Protein abundance in vehicle-treated human THP-1 macrophages (rows 1–291 of 3205)

THP-1 is a human monocytic leukaemia cell line that can be differentiated into macrophage-like cells in culture. These macrophages received only the solvent vehicle for 48 hours, serving as the control in a study of a household-dust organophosphate ester flame-retardant mixture. The cells were washed to remove serum proteins, lysed whole, and quantified by tandem mass tag proteomics.

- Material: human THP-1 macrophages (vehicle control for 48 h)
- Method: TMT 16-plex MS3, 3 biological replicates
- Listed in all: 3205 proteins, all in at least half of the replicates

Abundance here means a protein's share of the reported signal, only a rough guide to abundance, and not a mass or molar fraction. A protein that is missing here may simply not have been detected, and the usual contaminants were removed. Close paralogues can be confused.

- CAP1  15000 ppm
- ACTB  9900 ppm
- MYH9  7700 ppm
- TLN1  7300 ppm
- PKM  6800 ppm
- HSP90AB1  6600 ppm
- AHNAK  6100 ppm
- HSPA8  6100 ppm
- ENO1  5900 ppm
- CLTC  5700 ppm
- HSPD1  5300 ppm
- LCP1  5300 ppm
- VIM  5200 ppm
- DYNC1H1  4800 ppm
- GSN  4800 ppm
- EEF2  4800 ppm
- EEF1A1  4700 ppm
- STIP1  4500 ppm
- P4HB  4300 ppm
- IQGAP1  4100 ppm
- PGK1  3700 ppm
- ANXA5  3600 ppm
- HSPA5  3500 ppm
- PRKDC  3500 ppm
- TUBA1C  3400 ppm
- CFL1  3400 ppm
- ACTN1  3400 ppm
- PPIA  3300 ppm
- ALDOA  3300 ppm
- VCL  3200 ppm
- VCP  3200 ppm
- MSN  3000 ppm
- HSP90B1  3000 ppm
- CCT5  2900 ppm
- PLEC  2800 ppm
- NCL  2800 ppm
- PGD  2700 ppm
- HSPA9  2700 ppm
- FASN  2600 ppm
- ARPC2  2600 ppm
- TALDO1  2500 ppm
- HADHA  2500 ppm
- YWHAZ  2500 ppm
- LMNA  2400 ppm
- NPM1  2400 ppm
- PRDX1  2400 ppm
- EEF1G  2400 ppm
- CALR  2400 ppm
- GAPDH  2400 ppm
- CCT8  2400 ppm
- HSPA4  2400 ppm
- LDHB  2300 ppm
- ATP5F1A  2300 ppm
- ACLY  2300 ppm
- WDFY4  2300 ppm
- PDIA3  2300 ppm
- MDH2  2300 ppm
- UBA1  2300 ppm
- ATP5F1B  2200 ppm
- HNRNPU  2100 ppm
- ANXA1  2100 ppm
- ZMPSTE24  2100 ppm
- PARP1  2100 ppm
- SQOR  2100 ppm
- LDHA  2100 ppm
- LRPPRC  2100 ppm
- FSCN1  2100 ppm
- HSP90AA1  2000 ppm
- ANXA2  2000 ppm
- GSTO1  2000 ppm
- PPP2R1A  2000 ppm
- TKT  2000 ppm
- GDI2  2000 ppm
- MDH1  2000 ppm
- NES  2000 ppm
- SYNCRIP  2000 ppm
- XRCC6  1900 ppm
- TUBB  1900 ppm
- FERMT3  1900 ppm
- CCT6A  1900 ppm
- PDIA4  1900 ppm
- CCT7  1800 ppm
- PNP  1800 ppm
- CANX  1800 ppm
- WDR1  1800 ppm
- CLIC1  1800 ppm
- EIF4G1  1800 ppm
- YWHAE  1800 ppm
- ATP2A2  1800 ppm
- EPRS1  1700 ppm
- CORO1A  1700 ppm
- HYOU1  1700 ppm
- CCT3  1700 ppm
- S100A11  1700 ppm
- HNRNPK  1700 ppm
- ACTR3  1700 ppm
- LGALS1  1700 ppm
- PRDX6  1700 ppm
- RPN1  1600 ppm
- GPI  1600 ppm
- IDH2  1600 ppm
- TPI1  1600 ppm
- NIBAN2  1600 ppm
- HSPE1  1600 ppm
- KPNB1  1600 ppm
- PPIB  1600 ppm
- PSMD1  1600 ppm
- RAB1A  1600 ppm
- PDCD6IP  1500 ppm
- COPA  1500 ppm
- TAGLN2  1500 ppm
- CCT2  1500 ppm
- TCP1  1500 ppm
- RPLP0  1500 ppm
- LAP3  1500 ppm
- SND1  1500 ppm
- ILF3  1500 ppm
- SLC25A6  1500 ppm
- PFN1  1500 ppm
- BCAP31  1500 ppm
- ITGB2  1500 ppm
- CA2  1400 ppm
- PPIF  1400 ppm
- TXN  1400 ppm
- PDIA6  1400 ppm
- RPS3  1400 ppm
- TGM2  1400 ppm
- XPO1  1400 ppm
- RPL4  1400 ppm
- RPL7  1400 ppm
- CS  1400 ppm
- VDAC1  1400 ppm
- RPL7A  1400 ppm
- PGAM1  1400 ppm
- HNRNPA2B1  1400 ppm
- SSB  1400 ppm
- DPYSL2  1400 ppm
- LMNB1  1400 ppm
- SCP2  1300 ppm
- ST13  1300 ppm
- OLA1  1300 ppm
- GLUD1  1300 ppm
- COPG1  1300 ppm
- PCBP1  1300 ppm
- NSF  1300 ppm
- G6PD  1300 ppm
- PSAP  1300 ppm
- ZYX  1300 ppm
- ACTN4  1300 ppm
- CORO1C  1300 ppm
- LASP1  1300 ppm
- CCT4  1300 ppm
- GCN1  1300 ppm
- MVP  1300 ppm
- XRCC5  1300 ppm
- CAPZB  1300 ppm
- RPS4X  1300 ppm
- ARF3  1200 ppm
- COPB1  1200 ppm
- CAND1  1200 ppm
- HADHB  1200 ppm
- RPS2  1200 ppm
- VDAC2  1200 ppm
- H2BC18  1200 ppm
- AP1B1  1200 ppm
- USO1  1200 ppm
- AARS1  1200 ppm
- ANXA11  1200 ppm
- PLIN3  1200 ppm
- YWHAB  1200 ppm
- GLO1  1200 ppm
- EIF3A  1200 ppm
- TUFM  1200 ppm
- RPS9  1200 ppm
- ANPEP  1200 ppm
- VARS1  1200 ppm
- KIF5B  1100 ppm
- CLIC4  1100 ppm
- CTSD  1100 ppm
- PYGB  1100 ppm
- HMGA1  1100 ppm
- YWHAQ  1100 ppm
- MAP4  1100 ppm
- LONP1  1100 ppm
- VPS35  1100 ppm
- YARS1  1100 ppm
- RPS13  1100 ppm
- ARCN1  1100 ppm
- EEF1D  1100 ppm
- ATP6V1C1  1100 ppm
- CTPS1  1100 ppm
- CDC42  1100 ppm
- RACK1  1100 ppm
- PSME1  1100 ppm
- HSPH1  1100 ppm
- MYO1E  1100 ppm
- PRDX5  1100 ppm
- COTL1  1100 ppm
- PSMC5  1100 ppm
- MTHFD1  1100 ppm
- HK1  1000 ppm
- FH  1000 ppm
- ADSS2  1000 ppm
- BZW1  1000 ppm
- HNRNPC  1000 ppm
- RPS10  1000 ppm
- RPS27A  1000 ppm
- DDX17  1000 ppm
- EIF4A1  1000 ppm
- RPS3A  1000 ppm
- TPM4  1000 ppm
- PABPC4  1000 ppm
- CYFIP1  1000 ppm
- ATP6V1A  1000 ppm
- PTPRC  1000 ppm
- MYO1F  1000 ppm
- RAB7A  1000 ppm
- IARS1  990 ppm
- PSMA1  980 ppm
- EIF4G2  980 ppm
- ANXA6  980 ppm
- RARS1  970 ppm
- SF3B1  970 ppm
- PSMD2  970 ppm
- MYO6  970 ppm
- H4C1  960 ppm
- PARK7  950 ppm
- RNH1  950 ppm
- ILF2  950 ppm
- DHX9  950 ppm
- VAT1  950 ppm
- FABP4  940 ppm
- ASPH  940 ppm
- DHX15  930 ppm
- PAK2  930 ppm
- PSMD11  930 ppm
- MACF1  930 ppm
- COLGALT1  920 ppm
- RNPEP  920 ppm
- EEF1B2  920 ppm
- AK2  920 ppm
- RPL10A  920 ppm
- HNRNPM  920 ppm
- EZR  920 ppm
- ATP5PD  920 ppm
- RPL13A  920 ppm
- NME2  920 ppm
- RTN4  910 ppm
- CSE1L  910 ppm
- ANXA4  910 ppm
- GDI1  910 ppm
- RRBP1  900 ppm
- ACTR2  890 ppm
- PGM2  890 ppm
- EIF5A  890 ppm
- PRKCSH  880 ppm
- LTA4H  880 ppm
- IARS2  880 ppm
- TOP1  880 ppm
- ITGAM  880 ppm
- ATP1A1  880 ppm
- NPEPPS  880 ppm
- MYL6  870 ppm
- HDGF  870 ppm
- RPL23A  870 ppm
- TARS1  860 ppm
- H1-4  850 ppm
- WARS1  850 ppm
- ARHGDIB  850 ppm
- ARPC3  850 ppm
- ARPC1B  850 ppm
- HM13  840 ppm
- PTPN6  830 ppm
- PSMC2  830 ppm
- RPL3  830 ppm
- HNRNPH1  830 ppm
- YWHAG  830 ppm
- CMPK1  830 ppm
- SOD1  820 ppm
- HSD17B4  820 ppm
- RPS7  820 ppm
- PPCS  820 ppm
- MYOF  820 ppm
- DECR1  820 ppm
- COPB2  820 ppm
- CALU  810 ppm
- PSMA5  810 ppm
- DDB1  810 ppm
- CTSB  800 ppm
- PAICS  800 ppm
- CDC37  790 ppm

Actin-cytoskeleton proteins dominate the top of the list, including actin, non-muscle myosin-9, talin-1, the adenylyl cyclase-associated protein CAP1, gelsolin, plastin-2 and moesin, as expected for adherent, motile phagocytes. Plastin-2 (LCP1) is a leukocyte-restricted actin-bundling protein and marks the haematopoietic origin of the line. Glycolytic enzymes, heat shock chaperones and translation elongation factors make up most of the other abundant proteins.